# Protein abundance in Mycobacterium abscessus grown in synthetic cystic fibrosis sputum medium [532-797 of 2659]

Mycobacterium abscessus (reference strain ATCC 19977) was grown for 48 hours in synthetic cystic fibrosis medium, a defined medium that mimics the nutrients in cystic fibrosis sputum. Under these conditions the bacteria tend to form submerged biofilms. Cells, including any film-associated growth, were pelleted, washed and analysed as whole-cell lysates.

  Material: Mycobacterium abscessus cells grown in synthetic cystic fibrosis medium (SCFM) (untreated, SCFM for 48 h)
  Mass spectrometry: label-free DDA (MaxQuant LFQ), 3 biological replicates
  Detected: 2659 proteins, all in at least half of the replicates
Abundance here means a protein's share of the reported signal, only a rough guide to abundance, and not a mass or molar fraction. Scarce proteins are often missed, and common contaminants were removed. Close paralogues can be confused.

| Symbol | Protein | Share (%) |
| --- | --- | --- |
| MAB_2866c | Carboxylic ester hydrolase | 0.037 |
| MAB_0525c | Probable conserved lipoprotein LpqG | 0.037 |
| MAB_2252 | Glyoxalase-like domain | 0.037 |
| MAB_4128c | Transmembrane protein | 0.037 |
| MAB_0868c | Methyltransferase domain-containing protein | 0.037 |
| MAB_4293 | Putative Fe-S oxidoreductase | 0.037 |
| MAB_2711c | Probable methylmalonyl-CoA mutase large subunit MutB | 0.037 |
| MAB_3886c | Putative S-adenosyl-L-methionine-dependent methyltransferase MAB_3886c | 0.036 |
| MAB_3243 | Soluble secreted antigen MPT53 | 0.036 |
| MAB_p19c | Uncharacterized protein | 0.036 |
| MAB_1616 | Secreted protein | 0.036 |
| MAB_4226c | Phosphate acetyltransferase | 0.036 |
| MAB_3656c | Probable dihydrolipoamide dehydrogenase LpdA | 0.036 |
| purS | Phosphoribosylformylglycinamidine synthase subunit PurS | 0.036 |
| MAB_3942 | N-acetyltransferase domain-containing protein | 0.036 |
| MAB_0413 | Putative endoribonuclease | 0.036 |
| gatA | Glutamyl-tRNA(Gln) amidotransferase subunit A | 0.036 |
| egtE | Probable hercynylcysteine sulfoxide lyase | 0.036 |
| MAB_1614 | Secreted protein | 0.035 |
| MAB_1638 | Putative TetR-family transcriptional regulator | 0.035 |
| MAB_0206 | Possible aminotransferase/cysteine desulfurase | 0.035 |
| MAB_2115 | Probable inositol monophosphatase CysQ | 0.035 |
| MAB_3221c | DUF2469 family protein | 0.035 |
| carB | Carbamoyl-phosphate synthase large chain | 0.035 |
| MAB_2133 | Probable response regulator | 0.035 |
| MAB_1718 | Peptidase U62, modulator of DNA gyrase | 0.035 |
| MAB_4103c | Probable methyltransferase | 0.035 |
| MAB_0310c | Putative cyclopropane-fatty-acyl-phospholipid synthase | 0.035 |
| MAB_0410c | Probable anion transporter ATPase | 0.035 |
| lysS | Lysine--tRNA ligase | 0.035 |
| MAB_1371 | Conserved hypothetical transmembrane protein | 0.035 |
| MAB_3501 | Hydrolase | 0.034 |
| MAB_3647c | Probable transcriptional regulatory protein | 0.034 |
| MAB_0687 | Adenylosuccinate lyase | 0.034 |
| MAB_3530c | Hydroxylase for synthesis of 2-methylthio-cis-ribozeatin in tRNA | 0.034 |
| aspS | Aspartate--tRNA(Asp/Asn) ligase | 0.034 |
| MAB_2560 | LGFP repeat | 0.034 |
| MAB_4394 | Carboxyltransferase domain-containing protein | 0.034 |
| pyrE | Orotate phosphoribosyltransferase | 0.034 |
| MAB_0191c | Putative short chain dehydrogenase/reductase | 0.034 |
| MAB_4613 | Similarity with UbiE/COQ5 methyltransferase | 0.034 |
| MAB_4067 | DUF2505 domain-containing protein | 0.034 |
| MAB_0858 | Hypothetical luciferase-like monooxygenase | 0.034 |
| MAB_2379 | Hypothetical lipoprotein LpqH | 0.034 |
| MAB_2069 | Metal-dependent hydrolase | 0.033 |
| MAB_3834c | Possible L-lactate dehydrogenase (Cytochrome) LldD1 | 0.033 |
| MAB_3463 | Putative O-methyltransferase, family 3 | 0.033 |
| MAB_1914c | Probable adenylate cyclase | 0.033 |
| MAB_0164 | Probable short chain dehydrogenase/reductase | 0.033 |
| MAB_1328 | Aminotransferase | 0.033 |
| MAB_1690 | Transport permease protein | 0.033 |
| MAB_1615 | Lipoprotein | 0.033 |
| MAB_3332c | DoxX family protein | 0.033 |
| MAB_2449 | Luciferase-like domain-containing protein | 0.033 |
| leuA | 2-isopropylmalate synthase | 0.033 |
| MAB_1331 | proline dehydrogenase | 0.033 |
| rnc | Ribonuclease 3 | 0.033 |
| MAB_4589c | Putative phosphotransferase | 0.033 |
| MAB_3139c | Polyketide cyclase / dehydrase and lipid transport | 0.032 |
| MAB_2170 | Proteasome accessory factor PafA2 | 0.032 |
| deaD | ATP-dependent RNA helicase DeaD | 0.032 |
| trpA | Tryptophan synthase alpha chain | 0.032 |
| MAB_0621c | Probable dehydrogenase/dehydratase (MaoC family) | 0.032 |
| MAB_2797c | Putative riboflavin synthase alpha chain | 0.032 |
| MAB_0732c | Peroxynitrite isomerase | 0.032 |
| serS | Serine--tRNA ligase | 0.032 |
| MAB_2422c | PknH-like extracellular domain-containing protein | 0.032 |
| MAB_3008 | Probable polyphosphate glucokinase PpgK | 0.032 |
| MAB_0423c | Conserved hypothetical membrane protein | 0.032 |
| MAB_4145 | alpha,alpha-trehalose-phosphate synthase (ADP-forming) | 0.032 |
| MAB_0862c | Helicase XPB/Ssl2 N-terminal domain-containing protein | 0.032 |
| MAB_3890c | Probable histidine kinase response regulator | 0.032 |
| trpS | Tryptophan--tRNA ligase | 0.032 |
| MAB_0680c | Amidohydrolase 3 domain-containing protein | 0.032 |
| MAB_0739c | DUF1416 domain-containing protein | 0.032 |
| MAB_3470c | acetolactate synthase | 0.032 |
| rpmJ | Large ribosomal subunit protein bL36 | 0.032 |
| MAB_1588c | Putative oxidoreductase | 0.031 |
| MAB_0189c | Probable arabinosyltransferase C | 0.031 |
| MAB_36 | Bifunctional protein acetyl-/propionyl-coenzyme A carboxylase (Epsilon chain) AccE5 | 0.031 |
| MAB_3063 | Limonene-1,2-epoxide hydrolase domain-containing protein | 0.031 |
| MAB_2181c | Putative amidase | 0.031 |
| MAB_0754c | Probable fatty acid desaturase | 0.031 |
| MAB_1052c | Uncharacterized protein | 0.031 |
| MAB_1906 | Pyridoxamine 5-phosphate oxidase-related | 0.031 |
| MAB_2904 | Probable pyridoxamine 5-phosphate oxidase | 0.031 |
| MAB_4206 | Putative amino acid transporter | 0.031 |
| nuoC | NADH-quinone oxidoreductase subunit C | 0.031 |
| MAB_3494c | Cupin | 0.031 |
| MAB_4930 | TIGR03084 family protein | 0.031 |
| MAB_1053c | Chorismate mutase domain-containing protein | 0.031 |
| dnaJ | Chaperone protein DnaJ | 0.031 |
| MAB_0156c | Iron-sulfur cluster-binding protein, RIESKE family | 0.031 |
| hemL | Glutamate-1-semialdehyde 2,1-aminomutase | 0.031 |
| menB | 1,4-dihydroxy-2-naphthoyl-CoA synthase | 0.031 |
| aroC | Chorismate synthase | 0.031 |
| lexA | LexA repressor | 0.031 |
| MAB_0860c | DNA helicase | 0.031 |
| aroA | 3-phosphoshikimate 1-carboxyvinyltransferase | 0.031 |
| deoC | Deoxyribose-phosphate aldolase | 0.031 |
| MAB_3248c | OsmC family protein | 0.031 |
| MAB_2226c | Conserved hypothetical transmembrane protein | 0.031 |
| priA | Phosphoribosyl isomerase A | 0.031 |
| MAB_0729c | DUF3073 domain-containing protein | 0.03 |
| MAB_3823 | Pyridoxamine 5-phosphate oxidase | 0.03 |
| MAB_1940c | Integral membrane protein | 0.03 |
| MAB_3792 | Luciferase-like protein | 0.03 |
| MAB_1801 | Bacteriophage protein | 0.03 |
| argJ | Arginine biosynthesis bifunctional protein ArgJ | 0.03 |
| MAB_0559 | carbonic anhydrase | 0.03 |
| MAB_4949c | Probable chromosome partitioning protein ParB | 0.03 |
| MAB_3161c | Alpha/beta hydrolase | 0.03 |
| purE | N5-carboxyaminoimidazole ribonucleotide mutase | 0.03 |
| purM | Phosphoribosylformylglycinamidine cyclo-ligase | 0.03 |
| rpmE2 | Large ribosomal subunit protein bL31B | 0.03 |
| MAB_2138 | NADH-quinone oxidoreductase, E subunit NuoE | 0.03 |
| MAB_0576c | Putative ABC transporter ATP-binding protein | 0.03 |
| MAB_2477c | Probable monooxygenase | 0.03 |
| MAB_0503 | Probable UDP-glucose 4-epimerase GalE1 | 0.03 |
| MAB_3498c | UPF0182 protein MAB_3498c | 0.03 |
| MAB_3417c | Probable NADPH-dependent FMN reductase | 0.029 |
| hemC | Porphobilinogen deaminase | 0.029 |
| pheT | Phenylalanine--tRNA ligase beta subunit | 0.029 |
| MAB_1727c | Bacteriophage protein | 0.029 |
| MAB_3133c | nitric oxide dioxygenase | 0.029 |
| MAB_4136c | Aldehyde dehydrogenase | 0.029 |
| MAB_3486 | Probable acyl-CoA dehydrogenase | 0.029 |
| MAB_1312 | Beta-lactamase-like | 0.029 |
| metG | Methionine--tRNA ligase | 0.029 |
| MAB_0974 | PE-PGRS family protein | 0.029 |
| MAB_0299 | Putative amidohydrolase (Aminocarboxymuconate-semialdehyde decarboxylase) | 0.029 |
| MAB_4907 | Myo-inositol-1-phosphate synthase | 0.029 |
| MAB_2891c | Probable acyl-CoA thioesterase II (TesB2) | 0.029 |
| MAB_4618 | Methylisocitrate lyase | 0.029 |
| MAB_1466c | Possible lipoprotein peptidase LpqM | 0.029 |
| glmU | Bifunctional protein GlmU | 0.029 |
| MAB_0192c | Probable oxidoreductase | 0.028 |
| MAB_3801c | VCBS repeat-containing protein | 0.028 |
| MAB_4188 | N-acetyltransferase domain-containing protein | 0.028 |
| valS | Valine--tRNA ligase | 0.028 |
| MAB_1840c | Putative beta-glucanase | 0.028 |
| dcd | dCTP deaminase, dUMP-forming | 0.028 |
| MAB_4486 | 3-hydroxyisobutyrate dehydrogenase | 0.028 |
| dapF | Diaminopimelate epimerase | 0.028 |
| MAB_0953 | Putative transcriptional regulator, GntR family | 0.028 |
| MAB_3524c | Aminoglycoside phosphotransferase | 0.028 |
| MAB_3485 | histidinol-phosphatase | 0.028 |
| murE | UDP-N-acetylmuramoyl-L-alanyl-D-glutamate--2,6-diaminopimelate ligase | 0.028 |
| MAB_1483 | Metallo-beta-lactamase domain-containing protein | 0.028 |
| MAB_4415 | Probable amidase | 0.028 |
| gpsA | Glycerol-3-phosphate dehydrogenase | 0.028 |
| MAB_3503 | Putative ABC transporter, ATP-binding protein | 0.028 |
| MAB_3087c | Winged helix-turn-helix domain-containing protein | 0.028 |
| MAB_2070c | Putative transcriptional regulator | 0.028 |
| MAB_1643 | Putative glycosyl hydrolase | 0.028 |
| MAB_3603c | Probable phosphomannomutase | 0.028 |
| MAB_4060 | Putative short chain dehydrogenase/reductase | 0.028 |
| ku | Non-homologous end joining protein Ku | 0.028 |
| mshD | Mycothiol acetyltransferase | 0.027 |
| MAB_2421c | PknH-like extracellular domain-containing protein | 0.027 |
| MAB_1417 | Putative lipoprotein LprC | 0.027 |
| ppk | Polyphosphate kinase | 0.027 |
| MAB_4114 | Low molecular weight T-cell antigen | 0.027 |
| glmS | Glutamine--fructose-6-phosphate aminotransferase [isomerizing] | 0.027 |
| MAB_4395 | Aminoglycoside 2-N-acetyltransferase | 0.027 |
| MAB_4047c | Sensory transduction protein RegX3 | 0.027 |
| MAB_1996 | Conserved hypothetical transmembrane protein | 0.027 |
| MAB_4737 | Putative citrate lyase/aldolase | 0.027 |
| MAB_2126 | Putative L-lactate 2-monooxygenase | 0.027 |
| MAB_0879 | Putative HTH-type transcriptional regulator MarR | 0.027 |
| MAB_4336 | Probable acyl-CoA dehydrogenase FadE | 0.026 |
| MAB_2418 | Putative phenylacetic acid degradation-related protein | 0.026 |
| pafA | Pup--protein ligase | 0.026 |
| MAB_4231 | Beta-lactamase-like protein | 0.026 |
| MAB_1039 | Putative short-chain dehydrogenase/reductase | 0.026 |
| MAB_0092 | Probable NADH-dependent glutamate synthase (Small subunit) GltD | 0.026 |
| disA | DNA integrity scanning protein DisA | 0.026 |
| MAB_4542c | Regulated in copper repressor | 0.026 |
| MAB_1711c | DUF5642 domain-containing protein | 0.026 |
| MAB_2212 | Probable polyketide synthase | 0.026 |
| ackA | Acetate kinase | 0.026 |
| sepF | Cell division protein SepF | 0.026 |
| atpE | ATP synthase subunit c | 0.026 |
| MAB_2190 | DUF4333 domain-containing protein | 0.026 |
| MAB_4950c | Putative chromosome partitioning protein/ cobyrinic acid a,c-diamide synthase | 0.026 |
| MAB_1172c | IrrE N-terminal-like domain-containing protein | 0.026 |
| MAB_4630 | DUF2510 domain-containing protein | 0.026 |
| MAB_1099c | DGQHR domain-containing protein | 0.026 |
| MAB_2595 | Putative pyridoxamine 5-phosphate oxidase | 0.026 |
| MAB_4243c | Rhodanese domain-containing protein | 0.026 |
| MAB_1954c | Adenosylcobinamide kinase | 0.026 |
| MAB_2394 | Toxin | 0.026 |
| ftsH | ATP-dependent zinc metalloprotease FtsH | 0.026 |
| MAB_0553c | ABM domain-containing protein | 0.025 |
| MAB_3099c | Putative transcriptional regulator, AsnC family | 0.025 |
| whiA | Probable cell division protein WhiA | 0.025 |
| MAB_2224c | Conserved hypothetical membrane protein | 0.025 |
| MAB_1577c | DUF1542 domain-containing protein | 0.025 |
| MAB_3657 | Gamma-glutamylcyclotransferase | 0.025 |
| MAB_3296 | Pyridoxamine 5-phosphate oxidase putative domain-containing protein | 0.025 |
| MAB_3996 | N-terminal of MaoC-like dehydratase domain-containing protein | 0.025 |
| MAB_0701 | M18 family aminopeptidase | 0.025 |
| MAB_1086 | UTP--glucose-1-phosphate uridylyltransferase | 0.025 |
| MAB_4076 | Putative nitrilase/cyanide hydratase | 0.025 |
| MAB_1302 | HhH-GPD domain-containing protein | 0.025 |
| hrcA | Heat-inducible transcription repressor HrcA | 0.025 |
| rbfA | Ribosome-binding factor A | 0.025 |
| MAB_1289c | SnoaL-like domain-containing protein | 0.025 |
| MAB_4172c | Possible siderophore-binding protein | 0.025 |
| MAB_0865 | Probable molybdopterin biosynthesis protein Mog | 0.025 |
| MAB_4644c | Putative transcriptional regulator, GntR family | 0.025 |
| nadK | NAD kinase | 0.025 |
| MAB_1469 | glycogen phosphorylase | 0.025 |
| MAB_4085c | Transmembrane protein | 0.024 |
| MAB_0342c | Putative nitroreductase family protein | 0.024 |
| tyrS | Tyrosine--tRNA ligase | 0.024 |
| MAB_1188c | Probable acyl-CoA dehydrogenase | 0.024 |
| MAB_3281 | Putative enoyl-CoA hydratase/isomerase | 0.024 |
| MAB_2408c | von Willebrand factor, type A | 0.024 |
| MAB_2548c | Methyltransferase domain-containing protein | 0.024 |
| MAB_3740c | Glutamate decarboxylase | 0.024 |
| MAB_4339c | Saccharopine dehydrogenase NADP binding domain-containing protein | 0.024 |
| MAB_1524c | CBS domain-containing protein | 0.024 |
| MAB_3178 | Methyltransferase domain-containing protein | 0.024 |
| MAB_4224 | Serine/threonine-protein kinase PknG | 0.024 |
| argS | Arginine--tRNA ligase | 0.024 |
| MAB_3406 | Probable geranylgeranyl reductase | 0.024 |
| argH | Argininosuccinate lyase | 0.024 |
| MAB_0380 | Probable short-chain dehydrogenase/reductase | 0.024 |
| MAB_1641 | Putative oxidoreductase | 0.024 |
| MAB_0963c | Putative polyketide synthase protein | 0.024 |
| MAB_4393 | Carboxyltransferase domain-containing protein | 0.024 |
| MAB_0378 | Probable lipid-transfer protein Ltp1/thiolase | 0.024 |
| MAB_4908c | Putative luciferase-like oxidoreductase | 0.024 |
| MAB_4579c | Probable NAD(P) transhydrogenase, alpha1 subunit PntAA | 0.024 |
| proS | Proline--tRNA ligase | 0.024 |
| MAB_4496c | Luciferase-like monooxygenase | 0.024 |
| MAB_1336 | Probable succinyl-diaminopimelate desuccinylase | 0.023 |
| MAB_4294 | Probable aspartate aminotransferase AspC | 0.023 |
| hisS | Histidine--tRNA ligase | 0.023 |
| MAB_0148c | PPE family protein | 0.023 |
| MAB_3698 | Putative ABC transporter, ATP-binding protein | 0.023 |
| MAB_0202c | Probable glycosyl transferase | 0.023 |
| MAB_4755c | Metallo-beta-lactamase domain-containing protein | 0.023 |
| MAB_2853c | AAA+ ATPase domain-containing protein | 0.023 |
| MAB_0751c | Phosphate-specific transport system accessory protein PhoU | 0.023 |
| recA | Protein RecA | 0.023 |
| trpB | Tryptophan synthase beta chain | 0.023 |
| MAB_3983c | Lipoprotein | 0.023 |
| ilvA | L-threonine dehydratase | 0.023 |
| MAB_4012c | Transmembrane protein | 0.023 |
| MAB_0626 | 4-hydroxy-2-oxovalerate aldolase 1 | 0.023 |
| MAB_2749c | Putative FeS assembly protein SufB | 0.023 |
| dut | Deoxyuridine 5-triphosphate nucleotidohydrolase | 0.023 |
| MAB_4011c | Xylose isomerase-like TIM barrel domain-containing protein | 0.023 |
| orn | Oligoribonuclease | 0.023 |
| MAB_4580c | GST C-terminal domain-containing protein | 0.023 |
| MAB_4189 | Probable exodeoxyribonuclease III protein XthA | 0.023 |
| MAB_1480 | Probable cysteine synthase | 0.023 |
| MAB_0250 | Hypothetical GMC-type oxidoreductase | 0.023 |
| acpS | Holo-[acyl-carrier-protein] synthase | 0.023 |
| MAB_0524c | Probable conserved lipoprotein LpqG | 0.022 |
| MAB_0964 | Kanamycin biosynthetic protein | 0.022 |
| MAB_2930c | 5-hydroxyisourate hydrolase | 0.022 |
| MAB_2965c | Amidohydrolase 3 domain-containing protein | 0.022 |
| prfB | Peptide chain release factor 2 | 0.022 |